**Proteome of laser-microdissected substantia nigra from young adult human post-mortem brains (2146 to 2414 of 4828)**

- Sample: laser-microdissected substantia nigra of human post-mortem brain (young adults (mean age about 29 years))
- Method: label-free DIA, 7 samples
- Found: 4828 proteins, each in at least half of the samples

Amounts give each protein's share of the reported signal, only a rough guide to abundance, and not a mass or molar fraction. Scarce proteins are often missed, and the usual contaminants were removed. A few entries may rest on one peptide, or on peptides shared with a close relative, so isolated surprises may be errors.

- VXN (Vexin) [33 ppm]
- XRCC6 (X-ray repair cross-complementing protein 6) [33 ppm]
- MTARC2 (Mitochondrial amidoxime reducing component 2) [33 ppm]
- COPG1 (Coatomer subunit gamma-1) [33 ppm]
- ATP6V1G2 (V-type proton ATPase subunit G 2) [33 ppm]
- SLC7A8 (Large neutral amino acids transporter small subunit 2) [32 ppm]
- AGPAT3 (1-acyl-sn-glycerol-3-phosphate acyltransferase gamma) [32 ppm]
- RAB24 (Ras-related protein Rab-24) [32 ppm]
- TIMM21 (Mitochondrial import inner membrane translocase subunit Tim21) [32 ppm]
- TIMM23/TIMM23B (Mitochondrial import inner membrane translocase subunit Tim23) [32 ppm]
- CYTH3/CYTH2 (Cytohesin-3) [32 ppm]
- SLC25A36/SLC25A33 (Solute carrier family 25 member 36) [32 ppm]
- TK2 (Thymidine kinase 2, mitochondrial) [32 ppm]
- CARS2 (Probable cysteine--tRNA ligase, mitochondrial) [32 ppm]
- ADAM22 (Disintegrin and metalloproteinase domain-containing protein 22) [32 ppm]
- RPL38 (Large ribosomal subunit protein eL38) [32 ppm]
- FAM177A1 (Protein FAM177A1) [32 ppm]
- CHMP1B (Charged multivesicular body protein 1b) [32 ppm]
- TSPAN7 (Tetraspanin-7) [32 ppm]
- EIF4H (Eukaryotic translation initiation factor 4H) [32 ppm]
- SERPINA1 (Alpha-1-antitrypsin) [32 ppm]
- STT3A (Dolichyl-diphosphooligosaccharide--protein glycosyltransferase subunit STT3A) [32 ppm]
- C11orf68 (UPF0696 protein C11orf68) [32 ppm]
- VPS16 (Vacuolar protein sorting-associated protein 16 homolog) [32 ppm]
- ITGAV (Integrin alpha-V) [32 ppm]
- NOL3 (Nucleolar protein 3) [31 ppm]
- XPOT (Exportin-T) [31 ppm]
- EIF3C (Eukaryotic translation initiation factor 3 subunit C) [31 ppm]
- TIPRL (TIP41-like protein) [31 ppm]
- DHX30 (ATP-dependent RNA helicase DHX30) [31 ppm]
- EIF3E (Eukaryotic translation initiation factor 3 subunit E) [31 ppm]
- CALD1 (Caldesmon) [31 ppm]
- SH2D5 (SH2 domain-containing protein 5) [31 ppm]
- SYNE1 (Nesprin-1) [31 ppm]
- PPAT (Amidophosphoribosyltransferase) [31 ppm]
- VCPIP1 (Deubiquitinating protein VCPIP1) [31 ppm]
- CSNK2B (Casein kinase II subunit beta) [31 ppm]
- TIMM50 (Mitochondrial import inner membrane translocase subunit TIM50) [31 ppm]
- SDHD (Succinate dehydrogenase [ubiquinone] cytochrome b small subunit, mitochondrial) [31 ppm]
- NUDCD2 (NudC domain-containing protein 2) [31 ppm]
- DLG3 (Disks large homolog 3) [31 ppm]
- FAAH (Fatty-acid amide hydrolase 1) [31 ppm]
- H1-2 (Histone H1.2) [31 ppm]
- RAB8B (Ras-related protein Rab-8B) [31 ppm]
- SPON1 (Spondin-1) [31 ppm]
- DHCR7 (7-dehydrocholesterol reductase) [31 ppm]
- LYSMD1 (LysM and putative peptidoglycan-binding domain-containing protein 1) [31 ppm]
- PPP6R2 (Serine/threonine-protein phosphatase 6 regulatory subunit 2) [31 ppm]
- ROGDI (Protein rogdi homolog) [31 ppm]
- TANC2 (Protein TANC2) [31 ppm]
- DAG1 (Dystroglycan 1) [31 ppm]
- ACO1 (Cytoplasmic aconitate hydratase) [31 ppm]
- RAB22A (Ras-related protein Rab-22A) [31 ppm]
- TMED7 (Transmembrane emp24 domain-containing protein 7) [31 ppm]
- CDC42EP4 (Cdc42 effector protein 4) [31 ppm]
- PHKB (Phosphorylase b kinase regulatory subunit beta) [31 ppm]
- STARD3NL (STARD3 N-terminal-like protein) [31 ppm]
- COA6 (Cytochrome c oxidase assembly factor 6 homolog) [31 ppm]
- RALY (RNA-binding protein Raly) [31 ppm]
- NPM1 (Nucleophosmin) [31 ppm]
- RPS21 (Small ribosomal subunit protein eS21) [31 ppm]
- WIPI2 (WD repeat domain phosphoinositide-interacting protein 2) [31 ppm]
- DFFA (DNA fragmentation factor subunit alpha) [31 ppm]
- GRPEL1 (GrpE protein homolog 1, mitochondrial) [30 ppm]
- CSNK1E (Casein kinase I isoform epsilon) [30 ppm]
- ARPC5 (Actin-related protein 2/3 complex subunit 5) [30 ppm]
- DPM3 (Dolichol-phosphate mannosyltransferase subunit 3) [30 ppm]
- RRAGA (Ras-related GTP-binding protein A) [30 ppm]
- TSFM (Elongation factor Ts, mitochondrial) [30 ppm]
- KIF3C (Kinesin-like protein KIF3C) [30 ppm]
- SYNJ2BP (Synaptojanin-2-binding protein) [30 ppm]
- EIF3J (Eukaryotic translation initiation factor 3 subunit J) [30 ppm]
- TMEM9B (Transmembrane protein 9B) [30 ppm]
- RPL37A (Large ribosomal subunit protein eL43) [30 ppm]
- DARS2 (Aspartate--tRNA ligase, mitochondrial) [30 ppm]
- DCTN6 (Dynactin subunit 6) [30 ppm]
- COL18A1 (Collagen alpha-1(XVIII) chain) [30 ppm]
- GTF2I (General transcription factor II-I) [30 ppm]
- SNU13 (Ribonucloprotein) [30 ppm]
- MTCH1 (Mitochondrial carrier homolog 1) [30 ppm]
- MAPK8IP3 (C-Jun-amino-terminal kinase-interacting protein 3) [30 ppm]
- PTRHD1 (Putative peptidyl-tRNA hydrolase PTRHD1) [30 ppm]
- WASF2 (Actin-binding protein WASF2) [30 ppm]
- NDUFAF4 (NADH dehydrogenase [ubiquinone] 1 alpha subcomplex assembly factor 4) [30 ppm]
- PSMB3 (Proteasome subunit beta type-3) [30 ppm]
- PPM1H (Protein phosphatase 1H) [30 ppm]
- DNAJC30 (DnaJ homolog subfamily C member 30, mitochondrial) [30 ppm]
- SORBS1 (Sorbin and SH3 domain-containing protein 1) [30 ppm]
- RAPGEF4 (Rap guanine nucleotide exchange factor 4) [30 ppm]
- LCP1 (Plastin-2) [30 ppm]
- ROBO2 (Roundabout homolog 2) [30 ppm]
- TXLNA (Alpha-taxilin) [30 ppm]
- EXOG (Nuclease EXOG, mitochondrial) [30 ppm]
- TMSB10 (Thymosin beta-10) [30 ppm]
- MCU (Calcium uniporter protein, mitochondrial) [30 ppm]
- SMAP1 (Stromal membrane-associated protein 1) [30 ppm]
- PPIF (Peptidyl-prolyl cis-trans isomerase F, mitochondrial) [30 ppm]
- ADSL (Adenylosuccinate lyase) [30 ppm]
- HVCN1 (Voltage-gated hydrogen channel 1) [30 ppm]
- DNAJA1 (DnaJ homolog subfamily A member 1) [30 ppm]
- NOP58 (Nucleolar protein 58) [30 ppm]
- CLPTM1L (Lipid scramblase CLPTM1L) [30 ppm]
- COX20 (Cytochrome c oxidase assembly protein COX20, mitochondrial) [30 ppm]
- NHERF2 (Na(+)/H(+) exchange regulatory cofactor NHE-RF2) [29 ppm]
- NPAP1 (Nuclear pore-associated protein 1) [29 ppm]
- STK39 (STE20/SPS1-related proline-alanine-rich protein kinase) [29 ppm]
- PRKAG1 (5'-AMP-activated protein kinase subunit gamma-1) [29 ppm]
- GASK1B (Golgi-associated kinase 1B) [29 ppm]
- WASH6P (WAS protein family homolog 6) [29 ppm]
- TMCO1 (Calcium load-activated calcium channel) [29 ppm]
- GLG1 (Golgi apparatus protein 1) [29 ppm]
- AP3M2 (AP-3 complex subunit mu-2) [29 ppm]
- C1orf198 (Uncharacterized protein C1orf198) [29 ppm]
- TMEM33 (Transmembrane protein 33) [29 ppm]
- GET1 (Guided entry of tail-anchored proteins factor 1) [29 ppm]
- LRRC4B (Leucine-rich repeat-containing protein 4B) [29 ppm]
- ATP8A2 (Phospholipid-transporting ATPase IB) [29 ppm]
- BRSK2 (Serine/threonine-protein kinase BRSK2) [29 ppm]
- BPNT1 (3'(2'),5'-bisphosphate nucleotidase 1) [29 ppm]
- EPM2A (Laforin) [29 ppm]
- C1QTNF4 (Complement C1q tumor necrosis factor-related protein 4) [29 ppm]
- SERPINE2 (Glia-derived nexin) [29 ppm]
- ATP5MF (ATP synthase F(0) complex subunit f, mitochondrial) [29 ppm]
- TIAL1 (Nucleolysin TIAR) [29 ppm]
- CLUH (Clustered mitochondria protein homolog) [29 ppm]
- UBAP2L (Ubiquitin-associated protein 2-like) [29 ppm]
- EIF3K (Eukaryotic translation initiation factor 3 subunit K) [29 ppm]
- TIMM22 (Mitochondrial import inner membrane translocase subunit Tim22) [29 ppm]
- Mgu (Uroporphyrinogen-III synthase) [29 ppm]
- PFDN5 (Prefoldin subunit 5) [29 ppm]
- PABPC4 (Polyadenylate-binding protein 4) [29 ppm]
- MSI2 (RNA-binding protein Musashi homolog 2) [29 ppm]
- GHITM (Growth hormone-inducible transmembrane protein) [29 ppm]
- WDR48 (WD repeat-containing protein 48) [29 ppm]
- ABRAXAS2 (BRISC complex subunit Abraxas 2) [29 ppm]
- SUCLG2 (Succinate--CoA ligase [GDP-forming] subunit beta, mitochondrial) [29 ppm]
- TAGLN (Transgelin) [29 ppm]
- STOM (Stomatin) [29 ppm]
- GLRX3 (Glutaredoxin-3) [29 ppm]
- CARNS1 (Carnosine synthase 1) [29 ppm]
- EXOC8 (Exocyst complex component 8) [29 ppm]
- OSBPL8 (Oxysterol-binding protein-related protein 8) [29 ppm]
- ACE (Angiotensin-converting enzyme) [29 ppm]
- NME3 (Nucleoside diphosphate kinase 3) [29 ppm]
- PDAP1 (28 kDa heat- and acid-stable phosphoprotein) [29 ppm]
- ITPK1 (Inositol-tetrakisphosphate 1-kinase) [29 ppm]
- PNPLA6 (Patatin-like phospholipase domain-containing protein 6) [29 ppm]
- ANXA3 (Annexin A3) [29 ppm]
- LPGAT1 (Acyl-CoA:lysophosphatidylglycerol acyltransferase 1) [29 ppm]
- PRUNE2 (Protein prune homolog 2) [29 ppm]
- KATNAL1 (Katanin p60 ATPase-containing subunit A-like 1) [29 ppm]
- ACAA1 (3-ketoacyl-CoA thiolase, peroxisomal) [29 ppm]
- NBEA (Neurobeachin) [28 ppm]
- UCHL5 (Ubiquitin carboxyl-terminal hydrolase isozyme L5) [28 ppm]
- GRM4 (Metabotropic glutamate receptor 4) [28 ppm]
- VKORC1L1 (Vitamin K epoxide reductase complex subunit 1-like protein 1) [28 ppm]
- LAMTOR1 (Ragulator complex protein LAMTOR1) [28 ppm]
- SEC62 (Translocation protein SEC62) [28 ppm]
- PTPRS (Protein-tyrosine-phosphatase) [28 ppm]
- RALGAPA1 (Ral GTPase-activating protein subunit alpha-1) [28 ppm]
- CLYBL (Citramalyl-CoA lyase, mitochondrial) [28 ppm]
- SF3B1 (Splicing factor 3B subunit 1) [28 ppm]
- ELAVL1 (ELAV-like protein 1) [28 ppm]
- CTNND1 (Catenin delta-1) [28 ppm]
- SH3BGRL3 (SH3 domain-binding glutamic acid-rich-like protein 3) [28 ppm]
- MGST1 (Microsomal glutathione S-transferase 1) [28 ppm]
- GABRB1 (Gamma-aminobutyric acid receptor subunit beta-1) [28 ppm]
- SV2B (Synaptic vesicle glycoprotein 2B) [28 ppm]
- FCER1G (High affinity immunoglobulin epsilon receptor subunit gamma) [28 ppm]
- CNKSR2 (Connector enhancer of kinase suppressor of ras 2) [28 ppm]
- MTX3 (Metaxin-3) [28 ppm]
- COPZ1 (Coatomer subunit zeta-1) [28 ppm]
- SPCS2 (Signal peptidase complex subunit 2) [28 ppm]
- C4A (Complement C4-A) [28 ppm]
- RELL2 (RELT-like protein 2) [28 ppm]
- NRBP2 (Nuclear receptor-binding protein 2) [28 ppm]
- GJB6 (Gap junction beta-6 protein) [28 ppm]
- CSNK1D (Casein kinase I isoform delta) [28 ppm]
- RAB35 (Ras-related protein Rab-35) [28 ppm]
- COCH (Cochlin) [28 ppm]
- TMEM160 (Transmembrane protein 160) [28 ppm]
- DPP3 (Dipeptidyl peptidase 3) [28 ppm]
- ANO6 (Anoctamin-6) [28 ppm]
- NUDT14 (Uridine diphosphate glucose pyrophosphatase NUDT14) [28 ppm]
- PSMF1 (Proteasome inhibitor PI31 subunit) [28 ppm]
- PPP1R12A (Protein phosphatase 1 regulatory subunit 12A) [28 ppm]
- SAR1A (Small COPII coat GTPase SAR1A) [28 ppm]
- IGHV3-23/IGHV3-30/IGHV3-30-5 (Immunoglobulin heavy variable 3-23) [28 ppm]
- IGHV1-69D/IGHV1-3/IGHV1-69/… (Immunoglobulin heavy variable 1-69D) [28 ppm]
- JPT1 (Jupiter microtubule associated homolog 1) [28 ppm]
- NQO1 (NAD(P)H dehydrogenase [quinone] 1) [28 ppm]
- TAPBP (Tapasin) [28 ppm]
- MRPS36 (Alpha-ketoglutarate dehydrogenase component 4) [28 ppm]
- ELOC (Elongin-C) [28 ppm]
- SEC11C (Signal peptidase complex catalytic subunit SEC11C) [28 ppm]
- GABBR1 (Gamma-aminobutyric acid type B receptor subunit 1) [28 ppm]
- EFNB3 (Ephrin-B3) [28 ppm]
- MRPL37 (Large ribosomal subunit protein mL37) [28 ppm]
- LRRC20 (Leucine-rich repeat-containing protein 20) [28 ppm]
- CCNYL1 (Cyclin-Y-like protein 1) [28 ppm]
- DLG4 (Disks large homolog 4) [28 ppm]
- CYP51A1 (Lanosterol 14-alpha demethylase) [27 ppm]
- CEP41 (Centrosomal protein of 41 kDa) [27 ppm]
- MRPL24 (Large ribosomal subunit protein uL24m) [27 ppm]
- IGLL5 (Immunoglobulin lambda-like polypeptide 5) [27 ppm]
- RAB6C (Ras-related protein Rab-6C) [27 ppm]
- PSMC5 (26S proteasome regulatory subunit 8) [27 ppm]
- C11orf54 (Ester hydrolase C11orf54) [27 ppm]
- SNRPD1 (Small nuclear ribonucleoprotein Sm D1) [27 ppm]
- UBE2R2 (Ubiquitin-conjugating enzyme E2 R2) [27 ppm]
- PPM1E (Protein phosphatase 1E) [27 ppm]
- COPS2 (COP9 signalosome complex subunit 2) [27 ppm]
- AARS2 (Alanine--tRNA ligase, mitochondrial) [27 ppm]
- ARPIN (Arpin) [27 ppm]
- GYG1 (Glycogenin-1) [27 ppm]
- SLC35D3 (Solute carrier family 35 member D3) [27 ppm]
- BCS1L (Mitochondrial chaperone BCS1) [27 ppm]
- MYLK (Myosin light chain kinase, smooth muscle) [27 ppm]
- EHD3 (EH domain-containing protein 3) [27 ppm]
- STX4 (Syntaxin-4) [27 ppm]
- HMGB1 (High mobility group protein B1) [27 ppm]
- GABRA3 (Gamma-aminobutyric acid receptor subunit alpha-3) [27 ppm]
- PPP2R5E (Serine/threonine-protein phosphatase 2A 56 kDa regulatory subunit epsilon isoform) [27 ppm]
- EPHB6 (Ephrin type-B receptor 6) [27 ppm]
- STAT4 (Signal transducer and activator of transcription 4) [27 ppm]
- NRBP1 (Nuclear receptor-binding protein) [27 ppm]
- SPRYD4 (SPRY domain-containing protein 4) [27 ppm]
- SRP54 (Signal recognition particle subunit SRP54) [27 ppm]
- CCDC22 (Coiled-coil domain-containing protein 22) [27 ppm]
- GFPT1 (Glutamine--fructose-6-phosphate aminotransferase [isomerizing] 1) [27 ppm]
- SERPINB1 (Leukocyte elastase inhibitor) [27 ppm]
- EIF4G3 (Eukaryotic translation initiation factor 4 gamma 3) [27 ppm]
- UFM1 (Ubiquitin-fold modifier 1) [27 ppm]
- RDH14 (Retinol dehydrogenase 14) [27 ppm]
- TSN (Translin) [27 ppm]
- AGPAT4 (1-acyl-sn-glycerol-3-phosphate acyltransferase delta) [27 ppm]
- SCN8A (Sodium channel protein type 8 subunit alpha) [27 ppm]
- ARHGAP44 (Rho GTPase-activating protein 44) [27 ppm]
- GSTT1 (Glutathione S-transferase theta-1) [27 ppm]
- NUBPL (Iron-sulfur cluster transfer protein NUBPL) [27 ppm]
- IGSF21 (Immunoglobulin superfamily member 21) [27 ppm]
- BROX (BRO1 domain-containing protein BROX) [27 ppm]
- MNDA (Myeloid cell nuclear differentiation antigen) [27 ppm]
- ECHDC1 (Ethylmalonyl-CoA decarboxylase) [27 ppm]
- ARL6IP1 (ADP-ribosylation factor-like protein 6-interacting protein 1) [27 ppm]
- TAOK1 (Serine/threonine-protein kinase TAO1) [27 ppm]
- SLC12A7 (Solute carrier family 12 member 7) [27 ppm]
- SERPINC1 (Antithrombin-III) [27 ppm]
- EIF3D (Eukaryotic translation initiation factor 3 subunit D) [26 ppm]
- AP1S2 (AP complex subunit sigma) [26 ppm]
- EMC6 (ER membrane protein complex subunit 6) [26 ppm]
- SAMHD1 (Deoxynucleoside triphosphate triphosphohydrolase SAMHD1) [26 ppm]
- PACS2 (Phosphofurin acidic cluster sorting protein 2) [26 ppm]
- UNG (Uracil-DNA glycosylase) [26 ppm]
- FRYL (Protein furry homolog-like) [26 ppm]
- SORBS2 (Sorbin and SH3 domain-containing protein 2) [26 ppm]
- ARFGAP1 (ADP-ribosylation factor GTPase-activating protein 1) [26 ppm]
- GPRIN1 (G protein-regulated inducer of neurite outgrowth 1) [26 ppm]
- LIPE (Hormone-sensitive lipase) [26 ppm]
- WASF3 (Actin-binding protein WASF3) [26 ppm]
- CLDND1 (Claudin domain-containing protein 1) [26 ppm]
- PPP1R3F (Protein phosphatase 1 regulatory subunit 3F) [26 ppm]
- RANBP6 (Ran-binding protein 6) [26 ppm]
- ZC2HC1A (Zinc finger C2HC domain-containing protein 1A) [26 ppm]
- TPD52 (Tumor protein D52) [26 ppm]
- REEP1 (Receptor expression-enhancing protein 1) [26 ppm]
- DNAJB14 (DnaJ homolog subfamily B member 14) [26 ppm]
- VPS51 (Vacuolar protein sorting-associated protein 51 homolog) [26 ppm]
- PLEKHA6 (Pleckstrin homology domain-containing family A member 6) [26 ppm]